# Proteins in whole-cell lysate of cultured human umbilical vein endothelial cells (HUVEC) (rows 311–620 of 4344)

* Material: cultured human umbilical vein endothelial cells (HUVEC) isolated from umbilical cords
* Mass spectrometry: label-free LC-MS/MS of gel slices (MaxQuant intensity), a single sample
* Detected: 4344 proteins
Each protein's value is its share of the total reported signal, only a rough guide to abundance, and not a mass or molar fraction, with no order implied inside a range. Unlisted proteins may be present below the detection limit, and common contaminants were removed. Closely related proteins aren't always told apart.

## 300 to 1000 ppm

| symbol | protein name |
| --- | --- |
| A1BG | Alpha-1B-glycoprotein |
| ABCE1 | ATP-binding cassette sub-family E member 1 |
| ACO1 | Cytoplasmic aconitate hydratase |
| ACO2 | Aconitate hydratase, mitochondrial |
| ACTR1A | Alpha-centractin |
| AKAP12 | A-kinase anchor protein 12 |
| ALDH18A1 | Delta-1-pyrroline-5-carboxylate synthase |
| ALDH1A3 | Retinaldehyde dehydrogenase 3 |
| ANP32B | Acidic leucine-rich nuclear phosphoprotein 32 family member B |
| ANXA3 | Annexin A3 |
| AP2A1 | AP-2 complex subunit alpha-1 |
| AP2B1 | AP-2 complex subunit beta |
| APMAP | Adipocyte plasma membrane-associated protein |
| ARCN1 | Coatomer subunit delta |
| ARF4 | ADP-ribosylation factor 4 |
| ARF5 | ADP-ribosylation factor 5 |
| ARPC3 | Actin-related protein 2/3 complex subunit 3 |
| ARPC4 | Actin-related protein 2/3 complex subunit 4 |
| ATP2A2 | Sarcoplasmic/endoplasmic reticulum calcium ATPase 2 |
| ATP5F1C | ATP synthase F(1) complex subunit gamma, mitochondrial |
| ATP5PO | ATP synthase peripheral stalk subunit OSCP, mitochondrial |
| ATP6V1A | V-type proton ATPase catalytic subunit A |
| BSG | Basigin |
| CAND1 | Cullin-associated NEDD8-dissociated protein 1 |
| CAPN1 | Calpain-1 catalytic subunit |
| CAPNS1 | Calpain small subunit 1 |
| CAPZA1 | F-actin-capping protein subunit alpha-1 |
| CAPZA2 | F-actin-capping protein subunit alpha-2 |
| CASP3 | Caspase-3 |
| CCN2 | CCN family member 2 |
| CD9 | CD9 antigen |
| CDV3 | Protein CDV3 homolog |
| CFB | Complement factor B |
| CLU | Clusterin |
| COL12A1 | Collagen alpha-1(XII) chain |
| COPB1 | Coatomer subunit beta |
| COTL1 | Coactosin-like protein |
| CRIP2 | Cysteine-rich protein 2 |
| CTNNB1 | Catenin beta-1 |
| CTPS1 | CTP synthase 1 |
| CTSB | Cathepsin B |
| CTTN | Src substrate cortactin |
| CYB5R3 | NADH-cytochrome b5 reductase 3 |
| DARS1 | Aspartate--tRNA ligase, cytoplasmic |
| DBN1 | Drebrin |
| DCTN2 | Dynactin subunit 2 |
| DDB1 | DNA damage-binding protein 1 |
| DDOST | Dolichyl-diphosphooligosaccharide--protein glycosyltransferase 48 kDa subunit |
| DLD | Dihydrolipoyl dehydrogenase, mitochondrial |
| DNM1L | Dynamin-1-like protein |
| DPYSL2 | Dihydropyrimidinase-related protein 2 |
| DSTN | Destrin |
| ECE1 | Endothelin-converting enzyme 1 |
| EEA1 | Early endosome antigen 1 |
| EHD4 | EH domain-containing protein 4 |
| EIF2S1 | Eukaryotic translation initiation factor 2 subunit 1 |
| EIF3B | Eukaryotic translation initiation factor 3 subunit B |
| EIF3C/EIF3CL | Eukaryotic translation initiation factor 3 subunit C |
| EIF3D | Eukaryotic translation initiation factor 3 subunit D |
| EIF3E | Eukaryotic translation initiation factor 3 subunit E |
| EIF3I | Eukaryotic translation initiation factor 3 subunit I |
| EIF4H | Eukaryotic translation initiation factor 4H |
| ENO2 | Gamma-enolase |
| EPB41L3 | Band 4.1-like protein 3 |
| ERP44 | Endoplasmic reticulum resident protein 44 |
| ESYT1 | Extended synaptotagmin-1 |
| ETFB | Electron transfer flavoprotein subunit beta |
| FARSB | Phenylalanine--tRNA ligase beta subunit |
| FBL | rRNA 2'-O-methyltransferase fibrillarin |
| FBLIM1 | Filamin-binding LIM protein 1 |
| FH | Fumarate hydratase, mitochondrial |
| FHL2 | Four and a half LIM domains protein 2 |
| FUS | RNA-binding protein FUS |
| GBE1 | 1,4-alpha-glucan-branching enzyme |
| GCN1 | Stalled ribosome sensor GCN1 |
| GLUD1/GLUD2 | Glutamate dehydrogenase 1, mitochondrial |
| GNB1 | Guanine nucleotide-binding protein G(I)/G(S)/G(T) subunit beta-1 |
| GSTO1 | Glutathione S-transferase omega-1 |
| H1-5 | Histone H1.5 |
| H2BC21/H2BC3/H2BC17/… | Histone H2B type 2-E |
| HADHA | Trifunctional enzyme subunit alpha, mitochondrial |
| HADHB | Trifunctional enzyme subunit beta, mitochondrial |
| HARS1 | Histidine--tRNA ligase, cytoplasmic |
| HNRNPD | Heterogeneous nuclear ribonucleoprotein D0 |
| HNRNPR | Heterogeneous nuclear ribonucleoprotein R |
| HSD17B10 | 3-hydroxyacyl-CoA dehydrogenase type-2 |
| HSPA6/HSPA7 | Heat shock 70 kDa protein 6 |
| HSPE1 | 10 kDa heat shock protein, mitochondrial |
| HSPE1-MOB4 | 10 kDa heat shock protein, mitochondrial |
| HSPG2 | Basement membrane-specific heparan sulfate proteoglycan core protein |
| IARS1 | Isoleucine--tRNA ligase, cytoplasmic |
| IDH2 | Isocitrate dehydrogenase [NADP], mitochondrial |
| IGF2BP3 | Insulin-like growth factor 2 mRNA-binding protein 3 |
| ILF2 | Interleukin enhancer-binding factor 2 |
| IMPDH2 | Inosine-5'-monophosphate dehydrogenase 2 |
| ITGA5 | Integrin alpha-5 |
| ITGAV | Integrin alpha-V |
| KARS1 | Lysine--tRNA ligase |
| KHSRP | Far upstream element-binding protein 2 |
| KTN1 | Kinectin |
| LASP1 | LIM and SH3 domain protein 1 |
| LIMA1 | LIM domain and actin-binding protein 1 |
| MARCKS | Myristoylated alanine-rich C-kinase substrate |
| MAT2A | S-adenosylmethionine synthase isoform type-2 |
| MATR3 | Matrin-3 |
| MDH1 | Malate dehydrogenase, cytoplasmic |
| MTHFD1 | C-1-tetrahydrofolate synthase, cytoplasmic |
| MYH14 | Myosin-14 |
| MYO1C | Unconventional myosin-Ic |
| NAA15 | N-alpha-acetyltransferase 15, NatA auxiliary subunit |
| NACA | Nascent polypeptide-associated complex subunit alpha |
| NAMPT | Nicotinamide phosphoribosyltransferase |
| NAP1L1 | Nucleosome assembly protein 1-like 1 |
| NARS1 | Asparagine--tRNA ligase, cytoplasmic |
| NOP58 | Nucleolar protein 58 |
| NPEPPS | Puromycin-sensitive aminopeptidase |
| OAT | Ornithine aminotransferase, mitochondrial |
| ORM1 | Alpha-1-acid glycoprotein 1 |
| PAICS | Bifunctional phosphoribosylaminoimidazole carboxylase/phosphoribosylaminoimidazole succinocarboxamide synthetase |
| PCBP2 | Poly(rC)-binding protein 2 |
| PDLIM1 | PDZ and LIM domain protein 1 |
| PDLIM7 | PDZ and LIM domain protein 7 |
| PEBP1 | Phosphatidylethanolamine-binding protein 1 |
| PF4 | Platelet factor 4 |
| PGM3 | Phosphoacetylglucosamine mutase |
| PHB1 | Prohibitin 1 |
| PHB2 | Prohibitin-2 |
| PLIN3 | Perilipin-3 |
| PLOD1 | Procollagen-lysine,2-oxoglutarate 5-dioxygenase 1 |
| PPP1CA | Serine/threonine-protein phosphatase PP1-alpha catalytic subunit |
| PRDX4 | Peroxiredoxin-4 |
| PRDX5 | Peroxiredoxin-5, mitochondrial |
| PRMT1 | Protein arginine N-methyltransferase 1 |
| PSMA1 | Proteasome subunit alpha type-1 |
| PSMA3 | Proteasome subunit alpha type-3 |
| PSMA5 | Proteasome subunit alpha type-5 |
| PSMA6 | Proteasome subunit alpha type-6 |
| PSMA7 | Proteasome subunit alpha type-7 |
| PSMB1 | Proteasome subunit beta type-1 |
| PSMB2 | Proteasome subunit beta type-2 |
| PSMB5 | Proteasome subunit beta type-5 |
| PSMC2 | 26S proteasome regulatory subunit 7 |
| PSMC4 | 26S proteasome regulatory subunit 6B |
| PSMC5 | 26S proteasome regulatory subunit 8 |
| PSMC6 | 26S proteasome regulatory subunit 10B |
| PSMD1 | 26S proteasome non-ATPase regulatory subunit 1 |
| PSMD12 | 26S proteasome non-ATPase regulatory subunit 12 |
| PSMD13 | 26S proteasome non-ATPase regulatory subunit 13 |
| PSMD3 | 26S proteasome non-ATPase regulatory subunit 3 |
| PSMD4 | 26S proteasome non-ATPase regulatory subunit 4 |
| PSMD6 | 26S proteasome non-ATPase regulatory subunit 6 |
| PSMD8 | 26S proteasome non-ATPase regulatory subunit 8 |
| PTGS1 | Prostaglandin G/H synthase 1 |
| QARS1 | Glutamine--tRNA ligase |
| RAB11B | Ras-related protein Rab-11B |
| RAB2A | Ras-related protein Rab-2A |
| RAB5C | Ras-related protein Rab-5C |
| RAB6A | Ras-related protein Rab-6A |
| RAB7A | Ras-related protein Rab-7a |
| RALA | Ras-related protein Ral-A |
| RAP1B/RAP1BL | Ras-related protein Rap-1b |
| RBMX | RNA-binding motif protein, X chromosome |
| RCN1 | Reticulocalbin-1 |
| RHOA | Transforming protein RhoA |
| RPL10 | Ribosomal protein L10 |
| RPL14 | Large ribosomal subunit protein eL14 |
| RPL17 | Large ribosomal subunit protein uL22 |
| RPL18 | Large ribosomal subunit protein eL18 |
| RPL18A | Large ribosomal subunit protein eL20 |
| RPL21 | Large ribosomal subunit protein eL21 |
| RPL22 | Large ribosomal subunit protein eL22 |
| RPL23 | Large ribosomal subunit protein uL14 |
| RPL27 | Large ribosomal subunit protein eL27 |
| RPL27A | Large ribosomal subunit protein uL15 |
| RPL31 | Large ribosomal subunit protein eL31 |
| RPL35 | Large ribosomal subunit protein uL29 |
| RPL8 | Large ribosomal subunit protein uL2 |
| RPL9 | Large ribosomal subunit protein uL6 |
| RPLP2 | Large ribosomal subunit protein P2 |
| RPS15A | Small ribosomal subunit protein uS8 |
| RPS17 | Small ribosomal subunit protein eS17 |
| RPS2 | Small ribosomal subunit protein uS5 |
| RPS6 | Small ribosomal subunit protein eS6 |
| RTCB | RNA-splicing ligase RtcB homolog |
| RUVBL2 | RuvB-like 2 |
| SEC13 | Protein SEC13 homolog |
| SEC22B | Vesicle-trafficking protein SEC22b |
| SEPTIN11 | Septin-11 |
| SEPTIN2 | Septin-2 |
| SEPTIN7 | Septin-7 |
| SERPINB9 | Serpin B9 |
| SF3B1 | Splicing factor 3B subunit 1 |
| SHMT2 | Serine hydroxymethyltransferase, mitochondrial |
| SLC25A3 | Solute carrier family 25 member 3 |
| SNRPD2 | Small nuclear ribonucleoprotein Sm D2 |
| SSB | Lupus La protein |
| ST13/ST13P5/ST13P4 | Hsc70-interacting protein |
| STRAP | Serine-threonine kinase receptor-associated protein |
| SWAP70 | Switch-associated protein 70 |
| TJP2 | Tight junction protein 2 |
| TMED10 | Transmembrane emp24 domain-containing protein 10 |
| TNPO1 | Transportin-1 |
| TPR | Nucleoprotein TPR |
| TRIM28 | Transcription intermediary factor 1-beta |
| TUBB8 | Tubulin beta-8 chain |
| UGP2 | UTP--glucose-1-phosphate uridylyltransferase |
| UQCRC1 | Cytochrome b-c1 complex subunit 1, mitochondrial |
| USO1 | General vesicular transport factor p115 |
| USP14 | Ubiquitin carboxyl-terminal hydrolase 14 |
| VARS1 | Valine--tRNA ligase |
| VPS35 | Vacuolar protein sorting-associated protein 35 |
| VWF | von Willebrand factor |
| WARS1 | Tryptophan--tRNA ligase, cytoplasmic |
| YWHAH | 14-3-3 protein eta |

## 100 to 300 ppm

| gene | description |
| --- | --- |
| ALDOC | Fructose-bisphosphate aldolase C |
| ARHGDIB | Rho GDP-dissociation inhibitor 2 |
| ARPC5 | Actin-related protein 2/3 complex subunit 5 |
| ATAD3A | ATPase family AAA domain-containing protein 3A |
| ATL3 | Atlastin-3 |
| BCAP31 | B-cell receptor-associated protein 31 |
| BZW1 | eIF5-mimic protein 2 |
| C1QC | Complement C1q subcomponent subunit C |
| CAD | Multifunctional protein CAD |
| CAPRIN1 | Caprin-1 |
| CDC42 | Cell division control protein 42 homolog |
| CPT1A | Carnitine O-palmitoyltransferase 1, liver isoform |
| CSDE1 | Cold shock domain-containing protein E1 |
| CYCS | Cytochrome c |
| DCTN1 | Dynactin subunit 1 |
| DDX6 | Probable ATP-dependent RNA helicase DDX6 |
| DHX15 | ATP-dependent RNA helicase DHX15 |
| DTYMK | Thymidylate kinase |
| EFTUD2 | 116 kDa U5 small nuclear ribonucleoprotein component |
| EIF2A | Eukaryotic translation initiation factor 2A |
| EIF2S2 | Eukaryotic translation initiation factor 2 subunit 2 |
| EIF5B | Eukaryotic translation initiation factor 5B |
| ELAVL1 | ELAV-like protein 1 |
| ERO1A | ERO1-like protein alpha |
| ETF1 | Eukaryotic peptide chain release factor subunit 1 |
| FKBP10 | Peptidyl-prolyl cis-trans isomerase FKBP10 |
| FKBP1A | Peptidyl-prolyl cis-trans isomerase FKBP1A |
| FKBP4 | Peptidyl-prolyl cis-trans isomerase FKBP4 |
| FTH1 | Ferritin heavy chain |
| FUBP1 | Far upstream element-binding protein 1 |
| GALNT1 | Polypeptide N-acetylgalactosaminyltransferase 1 |
| GALNT2 | Polypeptide N-acetylgalactosaminyltransferase 2 |
| GART | Trifunctional purine biosynthetic protein adenosine-3 |
| GLO1 | Lactoylglutathione lyase |
| GLRX3 | Glutaredoxin-3 |
| GLS | Glutaminase kidney isoform, mitochondrial |
| HLA-A | HLA class I histocompatibility antigen, A alpha chain |
| HNRNPF | Heterogeneous nuclear ribonucleoprotein F |
| HSD17B4 | Peroxisomal multifunctional enzyme type 2 |
| HUWE1 | E3 ubiquitin-protein ligase HUWE1 |
| ICAM1 | Intercellular adhesion molecule 1 |
| IFI16 | Gamma-interferon-inducible protein 16 |
| ILK | Scaffold protein ILK |
| IPO7 | Importin-7 |
| KHDRBS1 | KH domain-containing, RNA-binding, signal transduction-associated protein 1 |
| LAMP1 | Lysosome-associated membrane glycoprotein 1 |
| LAP3 | Cytosol aminopeptidase |
| LARS1 | Leucine--tRNA ligase, cytoplasmic |
| LMNB2 | Lamin-B2 |
| LTA4H | Leukotriene A-4 hydrolase |
| MAPK1 | Mitogen-activated protein kinase 1 |
| NCEH1 | Neutral cholesterol ester hydrolase 1 |
| NIBAN2 | Protein Niban 2 |
| NOP56 | Nucleolar protein 56 |
| NQO1 | NAD(P)H dehydrogenase [quinone] 1 |
| PABPC4 | Polyadenylate-binding protein 4 |
| PARP1 | Poly [ADP-ribose] polymerase 1 |
| PCNA | Proliferating cell nuclear antigen |
| PITRM1 | Presequence protease, mitochondrial |
| POLR1C | DNA-directed RNA polymerases I and III subunit RPAC1 |
| PRDX3 | Thioredoxin-dependent peroxide reductase, mitochondrial |
| PRPF19 | Pre-mRNA-processing factor 19 |
| PRPF8 | Pre-mRNA-processing-splicing factor 8 |
| PSMC1 | 26S proteasome regulatory subunit 4 |
| PSMC3 | 26S proteasome regulatory subunit 6A |
| PSMD7 | 26S proteasome non-ATPase regulatory subunit 7 |
| PSME1 | Proteasome activator complex subunit 1 |
| PTGES3 | Prostaglandin E synthase 3 |
| RAB10 | Ras-related protein Rab-10 |
| RAB14 | Ras-related protein Rab-14 |
| RECQL | ATP-dependent DNA helicase Q1 |
| RPL13A | Large ribosomal subunit protein uL13 |
| RPL19 | Large ribosomal subunit protein eL19 |
| RPL28 | Large ribosomal subunit protein eL28 |
| RPL32 | Large ribosomal subunit protein eL32 |
| RPL35A | Large ribosomal subunit protein eL33 |
| RPS27 | Small ribosomal subunit protein eS27 |
| RUVBL1 | RuvB-like 1 |
| S100A6 | Protein S100-A6 |
| SF3B3 | Splicing factor 3B subunit 3 |
| SNRNP200 | U5 small nuclear ribonucleoprotein 200 kDa helicase |
| SRI | Sorcin |
| SRP72 | Signal recognition particle subunit SRP72 |
| SRSF1 | Serine/arginine-rich splicing factor 1 |
| SRSF7 | Serine/arginine-rich splicing factor 7 |
| STMN1 | Stathmin |
| STOM | Stomatin |
| SUGT1 | Protein SGT1 homolog |
| SYNPO | Synaptopodin |
| TARS1 | Threonine--tRNA ligase 1, cytoplasmic |
| TPD52L2 | Tumor protein D54 |
| UBE2N/UBE2NL | Ubiquitin-conjugating enzyme E2 N |
| UGGT1 | UDP-glucose:glycoprotein glucosyltransferase 1 |
| UMPS | Uridine 5'-monophosphate synthase |
| UPF1 | Regulator of nonsense transcripts 1 |
| YARS1 | Tyrosine--tRNA ligase, cytoplasmic |